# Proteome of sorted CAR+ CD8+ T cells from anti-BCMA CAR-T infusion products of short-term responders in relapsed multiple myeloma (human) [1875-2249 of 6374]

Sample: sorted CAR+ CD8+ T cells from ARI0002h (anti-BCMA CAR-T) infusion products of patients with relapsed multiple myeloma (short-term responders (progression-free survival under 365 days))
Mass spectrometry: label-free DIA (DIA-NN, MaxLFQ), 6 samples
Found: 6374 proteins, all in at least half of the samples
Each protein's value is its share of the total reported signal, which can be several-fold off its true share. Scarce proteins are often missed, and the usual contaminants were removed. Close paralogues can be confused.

| Rank | Gene | Protein | Amount (ppm) |
| --- | --- | --- | --- |
| 1875 | PFDN6 | Prefoldin subunit 6 | 88 |
| 1876 | NCAPH | Condensin complex subunit 2 | 88 |
| 1877 | PIK3R1 | Phosphatidylinositol 3-kinase regulatory subunit alpha | 88 |
| 1878 | SYNE2 | Nesprin-2 | 88 |
| 1879 | NIFK | MKI67 FHA domain-interacting nucleolar phosphoprotein | 88 |
| 1880 | TBC1D10C | Carabin | 88 |
| 1881 | PANK4 | 4'-phosphopantetheine phosphatase | 88 |
| 1882 | RTCA | RNA 3'-terminal phosphate cyclase | 88 |
| 1883 | PPP2R2A | Serine/threonine-protein phosphatase 2A 55 kDa regulatory subunit B alpha isoform | 88 |
| 1884 | TXNL1 | Thioredoxin-like protein 1 | 88 |
| 1885 | RRM1 | Ribonucleoside-diphosphate reductase large subunit | 88 |
| 1886 | JUNB | Transcription factor JunB | 88 |
| 1887 | PPP1R10 | Serine/threonine-protein phosphatase 1 regulatory subunit 10 | 88 |
| 1888 | NIBAN2 | Protein Niban 2 | 88 |
| 1889 | SMARCD2 | SWI/SNF-related matrix-associated actin-dependent regulator of chromatin subfamily D member 2 | 88 |
| 1890 | PSME4 | Proteasome activator complex subunit 4 | 88 |
| 1891 | ARHGAP4 | Rho GTPase-activating protein 4 | 88 |
| 1892 | SLC1A4 | Neutral amino acid transporter A | 87 |
| 1893 | NUCB2 | Nucleobindin-2 | 87 |
| 1894 | PTPN23 | Tyrosine-protein phosphatase non-receptor type 23 | 87 |
| 1895 | TUBG1 | Tubulin gamma-1 chain | 87 |
| 1896 | FADS1 | Acyl-CoA (8-3)-desaturase | 87 |
| 1897 | CTR9 | RNA polymerase-associated protein CTR9 homolog | 87 |
| 1898 | PABPC4 | Polyadenylate-binding protein 4 | 87 |
| 1899 | SNX3 | Sorting nexin-3 | 87 |
| 1900 | FUNDC2 | FUN14 domain-containing protein 2 | 87 |
| 1901 | DCTN3 | Dynactin subunit 3 | 87 |
| 1902 | RBX1 | E3 ubiquitin-protein ligase RBX1 | 87 |
| 1903 | FAM3C | Protein FAM3C | 87 |
| 1904 | TYMP | Thymidine phosphorylase | 87 |
| 1905 | SCO1 | Protein SCO1 homolog, mitochondrial | 87 |
| 1906 | CNOT1 | CCR4-NOT transcription complex subunit 1 | 86 |
| 1907 | PTCD3 | Small ribosomal subunit protein mS39 | 86 |
| 1908 | PDCD4 | Programmed cell death protein 4 | 86 |
| 1909 | MRPL18 | Large ribosomal subunit protein uL18m | 86 |
| 1910 | GPAA1 | GPI-anchor transamidase component GPAA1 | 86 |
| 1911 | DDX59 | Probable ATP-dependent RNA helicase DDX59 | 86 |
| 1912 | CRLF3 | Cytokine receptor-like factor 3 | 86 |
| 1913 | TK1 | Thymidine kinase, cytosolic | 86 |
| 1914 | MAP2K1 | Dual specificity mitogen-activated protein kinase kinase 1 | 86 |
| 1915 | OCIAD2 | OCIA domain-containing protein 2 | 86 |
| 1916 | TMEM160 | Transmembrane protein 160 | 86 |
| 1917 | PWP2 | Periodic tryptophan protein 2 homolog | 86 |
| 1918 | ARHGEF12 | Rho guanine nucleotide exchange factor 12 | 86 |
| 1919 | DHX36 | ATP-dependent DNA/RNA helicase DHX36 | 86 |
| 1920 | TMEM165 | Putative divalent cation/proton antiporter TMEM165 | 85 |
| 1921 | CENPC | Centromere protein C | 85 |
| 1922 | CHMP2A | Charged multivesicular body protein 2a | 85 |
| 1923 | CEPT1 | Choline/ethanolaminephosphotransferase 1 | 85 |
| 1924 | ASH2L | Set1/Ash2 histone methyltransferase complex subunit ASH2 | 85 |
| 1925 | ADGRE5 | Adhesion G protein-coupled receptor E5 | 85 |
| 1926 | GNL1 | Guanine nucleotide-binding protein-like 1 | 85 |
| 1927 | TRIR | Telomerase RNA component interacting RNase | 85 |
| 1928 | MZB1 | Marginal zone B- and B1-cell-specific protein | 85 |
| 1929 | DPP9 | Dipeptidyl peptidase 9 | 85 |
| 1930 | PDXP | Chronophin | 85 |
| 1931 | ATP6V1H | V-type proton ATPase subunit H | 85 |
| 1932 | ABCD2 | ATP-binding cassette sub-family D member 2 | 85 |
| 1933 | BACC1 | BPTF-associated chromatin complex component 1 | 85 |
| 1934 | CAMK2D | Calcium/calmodulin-dependent protein kinase type II subunit delta | 85 |
| 1935 | HDLBP | Vigilin | 85 |
| 1936 | SHKBP1 | SH3KBP1-binding protein 1 | 85 |
| 1937 | LTB | Lymphotoxin-beta | 85 |
| 1938 | GIT1 | ARF GTPase-activating protein GIT1 | 85 |
| 1939 | MRPL11 | Large ribosomal subunit protein uL11m | 85 |
| 1940 | TACC1 | Transforming acidic coiled-coil-containing protein 1 | 85 |
| 1941 | MRPS24 | Small ribosomal subunit protein uS3m | 85 |
| 1942 | PUM1 | Pumilio homolog 1 | 84 |
| 1943 | RAB4B | Ras-related protein Rab-4B | 84 |
| 1944 | CGAS | Cyclic GMP-AMP synthase | 84 |
| 1945 | ACADSB | Short/branched chain specific acyl-CoA dehydrogenase, mitochondrial | 84 |
| 1946 | PDCD11 | Protein RRP5 homolog | 84 |
| 1947 | PPP5C | Serine/threonine-protein phosphatase 5 | 84 |
| 1948 | VPS25 | Vacuolar protein-sorting-associated protein 25 | 84 |
| 1949 | CARHSP1 | Calcium-regulated heat-stable protein 1 | 84 |
| 1950 | NDUFA8 | NADH dehydrogenase [ubiquinone] 1 alpha subcomplex subunit 8 | 84 |
| 1951 | HELZ | Probable helicase with zinc finger domain | 84 |
| 1952 | RBM12 | RNA-binding protein 12 | 84 |
| 1953 | MED16 | Mediator of RNA polymerase II transcription subunit 16 | 84 |
| 1954 | PURA | Transcriptional activator protein Pur-alpha | 84 |
| 1955 | STARD3NL | STARD3 N-terminal-like protein | 84 |
| 1956 | WBP11 | WW domain-binding protein 11 | 83 |
| 1957 | OAT | Ornithine aminotransferase, mitochondrial | 83 |
| 1958 | IPO9 | Importin-9 | 83 |
| 1959 | CSNK2B | Casein kinase II subunit beta | 83 |
| 1960 | ADPGK | ADP-dependent glucokinase | 83 |
| 1961 | AHCTF1 | Protein ELYS | 83 |
| 1962 | GMPPA | Mannose-1-phosphate guanylyltransferase regulatory subunit alpha | 83 |
| 1963 | PSMD12 | 26S proteasome non-ATPase regulatory subunit 12 | 83 |
| 1964 | GAPVD1 | GTPase-activating protein and VPS9 domain-containing protein 1 | 83 |
| 1965 | ENSA | Alpha-endosulfine | 83 |
| 1966 | NCEH1 | Neutral cholesterol ester hydrolase 1 | 83 |
| 1967 | TRIM22 | E3 ubiquitin-protein ligase TRIM22 | 83 |
| 1968 | CPSF2 | Cleavage and polyadenylation specificity factor subunit 2 | 83 |
| 1969 | CSNK2A1 | Casein kinase II subunit alpha | 83 |
| 1970 | SLC27A3 | Long-chain fatty acid transport protein 3 | 83 |
| 1971 | PEX11B | Peroxisomal membrane protein 11B | 83 |
| 1972 | TMUB1 | Transmembrane and ubiquitin-like domain-containing protein 1 | 83 |
| 1973 | FAM210A | Protein FAM210A | 83 |
| 1974 | GLIPR2 | Golgi-associated plant pathogenesis-related protein 1 | 83 |
| 1975 | PRKAR2A | cAMP-dependent protein kinase type II-alpha regulatory subunit | 82 |
| 1976 | AURKB | Aurora kinase B | 82 |
| 1977 | ZC3H15 | Zinc finger CCCH domain-containing protein 15 | 82 |
| 1978 | APOBEC3C | DNA dC->dU-editing enzyme APOBEC-3C | 82 |
| 1979 | UBAP2L | Ubiquitin-associated protein 2-like | 82 |
| 1980 | CD3G | T-cell surface glycoprotein CD3 gamma chain | 82 |
| 1981 | ITPA | Inosine triphosphate pyrophosphatase | 82 |
| 1982 | SIPA1 | Signal-induced proliferation-associated protein 1 | 82 |
| 1983 | CD300A | CMRF35-like molecule 8 | 82 |
| 1984 | CHTF18 | Chromosome transmission fidelity protein 18 homolog | 82 |
| 1985 | H2BC11 | Histone H2B type 1-J | 82 |
| 1986 | TRMT112 | Multifunctional methyltransferase subunit TRM112-like protein | 82 |
| 1987 | TPX2 | Targeting protein for Xklp2 | 82 |
| 1988 | PTPRE | Receptor-type tyrosine-protein phosphatase epsilon | 82 |
| 1989 | GCDH | Glutaryl-CoA dehydrogenase, mitochondrial | 82 |
| 1990 | DHPS | Deoxyhypusine synthase | 82 |
| 1991 | DYNC1LI1 | Cytoplasmic dynein 1 light intermediate chain 1 | 82 |
| 1992 | MRPL54 | Large ribosomal subunit protein mL54 | 82 |
| 1993 | BZW2 | eIF5-mimic protein 1 | 82 |
| 1994 | NKRF | NF-kappa-B-repressing factor | 82 |
| 1995 | RRP1 | Ribosomal RNA processing protein 1 homolog A | 81 |
| 1996 | HBS1L | HBS1-like protein | 81 |
| 1997 | STX3 | Syntaxin-3 | 81 |
| 1998 | FAF2 | FAS-associated factor 2 | 81 |
| 1999 | MRPL22 | Large ribosomal subunit protein uL22m | 81 |
| 2000 | MYDGF | Myeloid-derived growth factor | 81 |
| 2001 | IKBKB | Inhibitor of nuclear factor kappa-B kinase subunit beta | 81 |
| 2002 | ARHGAP15 | Rho GTPase-activating protein 15 | 81 |
| 2003 | EXOSC9 | Exosome complex component RRP45 | 81 |
| 2004 | MYBBP1A | Myb-binding protein 1A | 81 |
| 2005 | RAP1B | Ras-related protein Rap-1b | 81 |
| 2006 | TRIM32 | E3 ubiquitin-protein ligase TRIM32 | 81 |
| 2007 | WDR81 | WD repeat-containing protein 81 | 81 |
| 2008 | DHX30 | ATP-dependent RNA helicase DHX30 | 81 |
| 2009 | MRPS23 | Small ribosomal subunit protein mS23 | 81 |
| 2010 | SASH3 | SAM and SH3 domain-containing protein 3 | 81 |
| 2011 | SDCBP | Syntenin-1 | 80 |
| 2012 | BRD4 | Bromodomain-containing protein 4 | 80 |
| 2013 | CSTF2T | Cleavage stimulation factor subunit 2 tau variant | 80 |
| 2014 | RDX | Radixin | 80 |
| 2015 | PFAS | Phosphoribosylformylglycinamidine synthase | 80 |
| 2016 | LIMA1 | LIM domain and actin-binding protein 1 | 80 |
| 2017 | PPAT | Amidophosphoribosyltransferase | 80 |
| 2018 | RASSF5 | Ras association domain-containing protein 5 | 80 |
| 2019 | MRPS28 | Small ribosomal subunit protein bS1m | 80 |
| 2020 | SNAP29 | Synaptosomal-associated protein 29 | 80 |
| 2021 | SS18 | Protein SSXT | 80 |
| 2022 | SNX6 | Sorting nexin-6 | 80 |
| 2023 | PEPD | Xaa-Pro dipeptidase | 80 |
| 2024 | POLR1B | DNA-directed RNA polymerase I subunit RPA2 | 80 |
| 2025 | NUP58 | Nucleoporin p58/p45 | 80 |
| 2026 | ATP5IF1 | ATPase inhibitor, mitochondrial | 80 |
| 2027 | MRPL9 | Large ribosomal subunit protein bL9m | 80 |
| 2028 | NRDC | Nardilysin | 80 |
| 2029 | XAB2 | Pre-mRNA-splicing factor SYF1 | 80 |
| 2030 | PRIM2 | DNA primase large subunit | 80 |
| 2031 | TWF1 | Twinfilin-1 | 80 |
| 2032 | HDGFL2 | Hepatoma-derived growth factor-related protein 2 | 80 |
| 2033 | NOP16 | Nucleolar protein 16 | 79 |
| 2034 | CELF2 | CUGBP Elav-like family member 2 | 79 |
| 2035 | MRPS11 | Small ribosomal subunit protein uS11m | 79 |
| 2036 | BPNT1 | 3'(2'),5'-bisphosphate nucleotidase 1 | 79 |
| 2037 | VPS13C | Intermembrane lipid transfer protein VPS13C | 79 |
| 2038 | WDR12 | Ribosome biogenesis protein WDR12 | 79 |
| 2039 | YKT6 | Synaptobrevin homolog YKT6 | 79 |
| 2040 | BAG6 | Large proline-rich protein BAG6 | 79 |
| 2041 | EXOSC10 | Exosome complex component 10 | 79 |
| 2042 | HEG1 | Protein HEG homolog 1 | 79 |
| 2043 | RBM28 | RNA-binding protein 28 | 79 |
| 2044 | OGFR | Opioid growth factor receptor | 79 |
| 2045 | CSTF3 | Cleavage stimulation factor subunit 3 | 79 |
| 2046 | YTHDC1 | YTH domain-containing protein 1 | 79 |
| 2047 | SRSF4 | Serine/arginine-rich splicing factor 4 | 79 |
| 2048 | RRP12 | RRP12-like protein | 79 |
| 2049 | ACOT1 | Acyl-coenzyme A thioesterase 1 | 79 |
| 2050 | NEK9 | Serine/threonine-protein kinase Nek9 | 79 |
| 2051 | RECQL5 | ATP-dependent DNA helicase Q5 | 79 |
| 2052 | DDI2 | Protein DDI1 homolog 2 | 79 |
| 2053 | SAR1B | Small COPII coat GTPase SAR1B | 79 |
| 2054 | NEMP1 | Nuclear envelope integral membrane protein 1 | 78 |
| 2055 | MAN2C1 | Alpha-mannosidase 2C1 | 78 |
| 2056 | GOLT1B | Vesicle transport protein GOT1B | 78 |
| 2057 | SBDS | Ribosome maturation protein SBDS | 78 |
| 2058 | EMC7 | Endoplasmic reticulum membrane protein complex subunit 7 | 78 |
| 2059 | LYPLA2 | Acyl-protein thioesterase 2 | 78 |
| 2060 | TSFM | Elongation factor Ts, mitochondrial | 78 |
| 2061 | JPT2 | Jupiter microtubule associated homolog 2 | 78 |
| 2062 | PSTPIP1 | Proline-serine-threonine phosphatase-interacting protein 1 | 78 |
| 2063 | FSCN1 | Fascin | 78 |
| 2064 | NDRG3 | Protein NDRG3 | 78 |
| 2065 | DRG2 | Developmentally-regulated GTP-binding protein 2 | 78 |
| 2066 | PLRG1 | Pleiotropic regulator 1 | 78 |
| 2067 | STX8 | Syntaxin-8 | 78 |
| 2068 | HSPBP1 | Hsp70-binding protein 1 | 78 |
| 2069 | CD44 | CD44 antigen | 78 |
| 2070 | RIC8A | Chaperone Ric-8A | 78 |
| 2071 | STXBP3 | Syntaxin-binding protein 3 | 78 |
| 2072 | VAPB | Vesicle-associated membrane protein-associated protein B/C | 78 |
| 2073 | EXOSC5 | Exosome complex component RRP46 | 78 |
| 2074 | DNM1L | Dynamin-1-like protein | 78 |
| 2075 | HACD2 | Very-long-chain (3R)-3-hydroxyacyl-CoA dehydratase 2 | 78 |
| 2076 | SMARCC1 | SWI/SNF complex subunit SMARCC1 | 78 |
| 2077 | PIGT | GPI-anchor transamidase component PIGT | 78 |
| 2078 | RPF2 | Ribosome production factor 2 homolog | 78 |
| 2079 | EED | Polycomb protein EED | 78 |
| 2080 | NCF4 | Neutrophil cytosol factor 4 | 77 |
| 2081 | TBC1D15 | TBC1 domain family member 15 | 77 |
| 2082 | PAPOLA | Poly(A) polymerase alpha | 77 |
| 2083 | PNPLA6 | Patatin-like phospholipase domain-containing protein 6 | 77 |
| 2084 | SUZ12 | Polycomb protein SUZ12 | 77 |
| 2085 | TMEM41B | Transmembrane protein 41B | 77 |
| 2086 | STK26 | Serine/threonine-protein kinase 26 | 77 |
| 2087 | SPOUT1 | 28S rRNA (uridine-N(3))-methyltransferase | 77 |
| 2088 | SLC29A1 | Equilibrative nucleoside transporter 1 | 77 |
| 2089 | EXOSC8 | Exosome complex component RRP43 | 77 |
| 2090 | MTFP1 | Mitochondrial fission process protein 1 | 77 |
| 2091 | PFDN1 | Prefoldin subunit 1 | 77 |
| 2092 | ELF1 | ETS-related transcription factor Elf-1 | 77 |
| 2093 | NUP214 | Nuclear pore complex protein Nup214 | 77 |
| 2094 | TMEM214 | Transmembrane protein 214 | 77 |
| 2095 | LPCAT1 | Lysophosphatidylcholine acyltransferase 1 | 77 |
| 2096 | LIMD2 | LIM domain-containing protein 2 | 77 |
| 2097 | HIBADH | 3-hydroxyisobutyrate dehydrogenase, mitochondrial | 77 |
| 2098 | VAMP2 | Vesicle-associated membrane protein 2 | 77 |
| 2099 | NMI | N-myc-interactor | 77 |
| 2100 | TP53RK | EKC/KEOPS complex subunit TP53RK | 77 |
| 2101 | TOMM40 | Mitochondrial import receptor subunit TOM40 homolog | 77 |
| 2102 | CSTF1 | Cleavage stimulation factor subunit 1 | 77 |
| 2103 | FUT8 | Alpha-(1,6)-fucosyltransferase | 77 |
| 2104 | NOC3L | Nucleolar complex protein 3 homolog | 77 |
| 2105 | RAB33A | Ras-related protein Rab-33A | 77 |
| 2106 | RNASEH2B | Ribonuclease H2 subunit B | 77 |
| 2107 | RBM3 | RNA-binding protein 3 | 77 |
| 2108 | SLAMF6 | SLAM family member 6 | 76 |
| 2109 | NECAP2 | Adaptin ear-binding coat-associated protein 2 | 76 |
| 2110 | PQBP1 | Polyglutamine-binding protein 1 | 76 |
| 2111 | LIPA | Lysosomal acid lipase/cholesteryl ester hydrolase | 76 |
| 2112 | NUDT16L1 | Tudor-interacting repair regulator protein | 76 |
| 2113 | PLIN3 | Perilipin-3 | 76 |
| 2114 | PBXIP1 | Pre-B-cell leukemia transcription factor-interacting protein 1 | 76 |
| 2115 | SEC23A | Protein transport protein Sec23A | 76 |
| 2116 | APOO | MICOS complex subunit MIC26 | 76 |
| 2117 | TAF15 | TATA-binding protein-associated factor 2N | 76 |
| 2118 | PSD4 | PH and SEC7 domain-containing protein 4 | 76 |
| 2119 | STX18 | Syntaxin-18 | 76 |
| 2120 | CLPX | ATP-dependent clpX-like chaperone, mitochondrial | 76 |
| 2121 | SLAMF1 | Signaling lymphocytic activation molecule | 76 |
| 2122 | PTK2B | Protein-tyrosine kinase 2-beta | 76 |
| 2123 | EMC8 | ER membrane protein complex subunit 8 | 76 |
| 2124 | DDX56 | Probable ATP-dependent RNA helicase DDX56 | 75 |
| 2125 | ILKAP | Integrin-linked kinase-associated serine/threonine phosphatase 2C | 75 |
| 2126 | ARID1A | AT-rich interactive domain-containing protein 1A | 75 |
| 2127 | ACACA | Acetyl-CoA carboxylase 1 | 75 |
| 2128 | MSH3 | DNA mismatch repair protein Msh3 | 75 |
| 2129 | STX11 | Syntaxin-11 | 75 |
| 2130 | SLC16A1 | Monocarboxylate transporter 1 | 75 |
| 2131 | THUMPD1 | THUMP domain-containing protein 1 | 75 |
| 2132 | KLC1 | Kinesin light chain 1 | 75 |
| 2133 | REXO2 | Oligoribonuclease, mitochondrial | 75 |
| 2134 | PDCD6 | Programmed cell death protein 6 | 75 |
| 2135 | LSM12 | Protein LSM12 | 75 |
| 2136 | CTSZ | Cathepsin Z | 75 |
| 2137 | NOP14 | Nucleolar protein 14 | 75 |
| 2138 | RBM4 | RNA-binding protein 4 | 75 |
| 2139 | LEMD3 | Inner nuclear membrane protein Man1 | 75 |
| 2140 | TOR1A | Torsin-1A | 75 |
| 2141 | MAP7D1 | MAP7 domain-containing protein 1 | 75 |
| 2142 | RPAP3 | RNA polymerase II-associated protein 3 | 75 |
| 2143 | UBE2Z | Ubiquitin-conjugating enzyme E2 Z | 75 |
| 2144 | CCDC22 | Coiled-coil domain-containing protein 22 | 75 |
| 2145 | CZIB | CXXC motif containing zinc binding protein | 74 |
| 2146 | LRCH3 | DISP complex protein LRCH3 | 74 |
| 2147 | GOLPH3 | Golgi phosphoprotein 3 | 74 |
| 2148 | CCDC12 | Coiled-coil domain-containing protein 12 | 74 |
| 2149 | SH3GLB1 | Endophilin-B1 | 74 |
| 2150 | RAB11FIP1 | Rab11 family-interacting protein 1 | 74 |
| 2151 | TRIM21 | E3 ubiquitin-protein ligase TRIM21 | 74 |
| 2152 | EXOSC2 | Exosome complex component RRP4 | 74 |
| 2153 | RALA | Ras-related protein Ral-A | 74 |
| 2154 | CCL5 | C-C motif chemokine 5 | 74 |
| 2155 | NSFL1C | NSFL1 cofactor p47 | 74 |
| 2156 | DDX47 | Probable ATP-dependent RNA helicase DDX47 | 74 |
| 2157 | TMEM106B | Transmembrane protein 106B | 74 |
| 2158 | PUM3 | Pumilio homolog 3 | 74 |
| 2159 | NDUFS8 | NADH dehydrogenase [ubiquinone] iron-sulfur protein 8, mitochondrial | 74 |
| 2160 | CHMP5 | Charged multivesicular body protein 5 | 74 |
| 2161 | PCYOX1L | Prenylcysteine oxidase 1-like | 74 |
| 2162 | ASAH1 | Acid ceramidase | 74 |
| 2163 | TSG101 | Tumor susceptibility gene 101 protein | 74 |
| 2164 | RAB3GAP2 | Rab3 GTPase-activating protein non-catalytic subunit | 73 |
| 2165 | TRIP13 | Pachytene checkpoint protein 2 homolog | 73 |
| 2166 | RFT1 | Man(5)GlcNAc(2)-PP-dolichol translocation protein RFT1 | 73 |
| 2167 | SNRPC | U1 small nuclear ribonucleoprotein C | 73 |
| 2168 | VPS26B | Vacuolar protein sorting-associated protein 26B | 73 |
| 2169 | ZNF326 | DBIRD complex subunit ZNF326 | 73 |
| 2170 | ABR | Active breakpoint cluster region-related protein | 73 |
| 2171 | TPP1 | Tripeptidyl-peptidase 1 | 73 |
| 2172 | PRKCH | Protein kinase C eta type | 73 |
| 2173 | RNASEH2A | Ribonuclease H2 subunit A | 73 |
| 2174 | TRAPPC4 | Trafficking protein particle complex subunit 4 | 73 |
| 2175 | ATG3 | Ubiquitin-like-conjugating enzyme ATG3 | 73 |
| 2176 | MT-ND4 | NADH-ubiquinone oxidoreductase chain 4 | 73 |
| 2177 | PLBD2 | Putative phospholipase B-like 2 | 73 |
| 2178 | TTC1 | Tetratricopeptide repeat protein 1 | 73 |
| 2179 | HIF1AN | Hypoxia-inducible factor 1-alpha inhibitor | 73 |
| 2180 | RPS27L | Ribosomal protein eS27-like | 73 |
| 2181 | RCL1 | RNA 3'-terminal phosphate cyclase-like protein | 73 |
| 2182 | MPG | DNA-3-methyladenine glycosylase | 73 |
| 2183 | PRRC2C | Protein PRRC2C | 72 |
| 2184 | SUPT5H | Transcription elongation factor SPT5 | 72 |
| 2185 | THOC1 | THO complex subunit 1 | 72 |
| 2186 | MRPS30 | Large ribosomal subunit protein mL65 | 72 |
| 2187 | YIPF3 | Protein YIPF3 | 72 |
| 2188 | CEBPZ | CCAAT/enhancer-binding protein zeta | 72 |
| 2189 | EIF3H | Eukaryotic translation initiation factor 3 subunit H | 72 |
| 2190 | ELOVL5 | Very long chain fatty acid elongase 5 | 72 |
| 2191 | CYBA | Cytochrome b-245 light chain | 72 |
| 2192 | WDR26 | WD repeat-containing protein 26 | 72 |
| 2193 | EXOSC1 | Exosome complex component CSL4 | 72 |
| 2194 | ACSL5 | Long-chain-fatty-acid--CoA ligase 5 | 72 |
| 2195 | EPB41L2 | Band 4.1-like protein 2 | 72 |
| 2196 | EXOSC6 | Exosome complex component MTR3 | 71 |
| 2197 | MFAP1 | Microfibrillar-associated protein 1 | 71 |
| 2198 | THOC6 | THO complex subunit 6 | 71 |
| 2199 | HEXA | Beta-hexosaminidase subunit alpha | 71 |
| 2200 | VPS36 | Vacuolar protein-sorting-associated protein 36 | 71 |
| 2201 | ITGAM | Integrin alpha-M | 71 |
| 2202 | CHEK1 | Serine/threonine-protein kinase Chk1 | 71 |
| 2203 | CCDC134 | Coiled-coil domain-containing protein 134 | 71 |
| 2204 | UTP15 | U3 small nucleolar RNA-associated protein 15 homolog | 71 |
| 2205 | UCHL3 | Ubiquitin carboxyl-terminal hydrolase isozyme L3 | 71 |
| 2206 | PDCL3 | Phosducin-like protein 3 | 71 |
| 2207 | IWS1 | Protein IWS1 homolog | 71 |
| 2208 | KDM5C | Lysine-specific demethylase 5C | 71 |
| 2209 | YARS2 | Tyrosine--tRNA ligase, mitochondrial | 71 |
| 2210 | MOV10 | Helicase MOV-10 | 71 |
| 2211 | SH2D1A | SH2 domain-containing protein 1A | 71 |
| 2212 | BCS1L | Mitochondrial chaperone BCS1 | 71 |
| 2213 | LARP7 | La-related protein 7 | 71 |
| 2214 | PCYT2 | Ethanolamine-phosphate cytidylyltransferase | 71 |
| 2215 | TAB1 | TGF-beta-activated kinase 1 and MAP3K7-binding protein 1 | 71 |
| 2216 | SLC25A10 | Mitochondrial dicarboxylate carrier | 71 |
| 2217 | UBA7 | Ubiquitin-like modifier-activating enzyme 7 | 71 |
| 2218 | MAP4K4 | Mitogen-activated protein kinase kinase kinase kinase 4 | 71 |
| 2219 | ROCK1 | Rho-associated protein kinase 1 | 71 |
| 2220 | GK | Glycerol kinase | 70 |
| 2221 | AP3S1 | AP-3 complex subunit sigma-1 | 70 |
| 2222 | ICAM1 | Intercellular adhesion molecule 1 | 70 |
| 2223 | CDCA8 | Borealin | 70 |
| 2224 | CARS2 | Probable cysteine--tRNA ligase, mitochondrial | 70 |
| 2225 | ADNP | Activity-dependent neuroprotector homeobox protein | 70 |
| 2226 | ARID3B | AT-rich interactive domain-containing protein 3B | 70 |
| 2227 | PICALM | Phosphatidylinositol-binding clathrin assembly protein | 70 |
| 2228 | TUBGCP3 | Gamma-tubulin complex component 3 | 70 |
| 2229 | MAP2K3 | Dual specificity mitogen-activated protein kinase kinase 3 | 70 |
| 2230 | CIRBP | Cold-inducible RNA-binding protein | 70 |
| 2231 | EIF4A2 | Eukaryotic initiation factor 4A-II | 70 |
| 2232 | BCL7C | B-cell CLL/lymphoma 7 protein family member C | 70 |
| 2233 | ECPAS | Proteasome adapter and scaffold protein ECM29 | 70 |
| 2234 | PREX1 | Phosphatidylinositol 3,4,5-trisphosphate-dependent Rac exchanger 1 protein | 70 |
| 2235 | WDR75 | WD repeat-containing protein 75 | 70 |
| 2236 | PLEKHF1 | Pleckstrin homology domain-containing family F member 1 | 70 |
| 2237 | USP15 | Ubiquitin carboxyl-terminal hydrolase 15 | 70 |
| 2238 | DHX29 | ATP-dependent RNA helicase DHX29 | 69 |
| 2239 | TSN | Translin | 69 |
| 2240 | ZFR | Zinc finger RNA-binding protein | 69 |
| 2241 | POLDIP2 | Polymerase delta-interacting protein 2 | 69 |
| 2242 | HPS6 | BLOC-2 complex member HPS6 | 69 |
| 2243 | MSI2 | RNA-binding protein Musashi homolog 2 | 69 |
| 2244 | WDR5 | WD repeat-containing protein 5 | 69 |
| 2245 | PARP9 | Protein mono-ADP-ribosyltransferase PARP9 | 69 |
| 2246 | HDAC7 | Histone deacetylase 7 | 69 |
| 2247 | RPL26L1 | Ribosomal protein uL24-like | 69 |
| 2248 | GGCT | Gamma-glutamylcyclotransferase | 69 |
| 2249 | WBP2 | WW domain-binding protein 2 | 69 |